## Sus scrofa SEC61B (Protein transport protein Sec61 subunit beta)

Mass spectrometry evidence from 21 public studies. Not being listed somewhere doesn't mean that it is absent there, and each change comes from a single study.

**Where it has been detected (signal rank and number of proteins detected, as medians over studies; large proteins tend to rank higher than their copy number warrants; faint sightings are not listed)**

- pancreas	#410 of 6500 (2 studies, 74 to 760)
- jejunum	#310 of 3500 (1 study)
- fermented sausage (Sus scrofa with Lactococcus lactis)	#270 of 1900 (1 study)
- articular cartilage	#140 of 520 (1 study)
- pituitary gland	#570 of 6400 (1 study)
- pancreatic ductal organoids	#870 of 8300 (1 study)
- lung	#770 of 6100 (1 study)
- liver	#620 of 3700 (2 studies, 180 to 1100)
- lung	#680 of 2800 (2 studies, 420 to 930)
- heart left ventricle	#930 of 3500 (1 study)
- cecum	#950 of 3500 (1 study)
- ileum	#940 of 3300 (1 study)
- stomach pylorus	#1000 of 3000 (1 study)
- breast	#950 of 2200 (1 study)
- jejunum (Sus scrofa domesticus with Porcine epidemic diarrhea virus)	#820 of 1300 (1 study)
- jejunum	#880 of 1300 (1 study)
- right atrium	#2100 of 5200 (1 study)
- right ventricle	#2100 of 5000 (1 study)
- left ventricle	#2100 of 5000 (1 study)
- anterior pituitary cells	#2500 of 6400 (1 study)
- lung lower lobe	#1800 of 3200 (1 study)
- longissimus dorsi muscle	#2300 of 5100 (1 study)
- left atrium	#2400 of 5200 (1 study)
- kidney	#1900 of 3300 (1 study)
- distal colon	#2100 of 3200 (1 study)
- endometrium	#2700 of 5100 (1 study)